ctsz Cathepsin Z, Cricetulus griseus [Q9EPP7]

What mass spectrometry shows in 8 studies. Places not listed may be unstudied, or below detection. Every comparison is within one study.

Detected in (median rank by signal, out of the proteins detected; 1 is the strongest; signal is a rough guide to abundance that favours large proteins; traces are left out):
CHO-K1 cells [no. 430 of 3000 (5 studies, 150 to 550)]
CHO-K1GS cells [no. 650 of 4700 (1 study)]
CHO cells [no. 550 of 1100 (1 study)]

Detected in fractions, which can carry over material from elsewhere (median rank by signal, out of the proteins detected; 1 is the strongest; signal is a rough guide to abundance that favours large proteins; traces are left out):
CHO-K1 cells, culture medium [no. 11 of 100 (1 study)]
CHO cells, culture medium [no. 86 of 1400 (1 study)]
CHO cells, subcellular fractions pooled [no. 180 of 4600 (1 study)]
CHO-K1 cells, extracellular vesicles [no. 66 of 280 (1 study)]

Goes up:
CHO DP-12 cells in fed-batch suspension culture, day 6; concentrated feed (hyperosmolality) vs control medium addition, day 6: 3.7× (n=4)
CHO DP-12 cells in fed-batch suspension culture, day 8; concentrated feed (hyperosmolality) vs control medium addition, day 8: 4.1× (n=4)
Chinese hamster ovary CHO-K1 cells; ArtB subunit (7.25 µg/ml, 4 h) vs buffer: 1.7× (n=4)

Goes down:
non-antibody-producing CHO-K1GS cells grown in shake-flask culture; stationary phase (168 h) vs exponential growth phase (96 h): 2.2× (n=4)

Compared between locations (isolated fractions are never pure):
Cricetulus griseus CHO-K1 cells; small extracellular vesicles vs microvesicles, logarithmic phase: quantified only in EV log phase (n=2)
Cricetulus griseus CHO-K1 cells; small extracellular vesicles vs microvesicles, late death phase: quantified only in EV late death (n=2)